Title: LOC100361144, D4A4P3_RAT Protein LOC100361144, Rattus norvegicus

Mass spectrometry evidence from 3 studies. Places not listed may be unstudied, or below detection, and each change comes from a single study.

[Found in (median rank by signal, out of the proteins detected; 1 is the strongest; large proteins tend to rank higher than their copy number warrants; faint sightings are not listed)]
- neocortex | #1100 of 3300 (1 study)
- cardiomyocytes | #2300 of 5500 (1 study)
- oligodendrocyte precursor cells | #2300 of 3400 (1 study)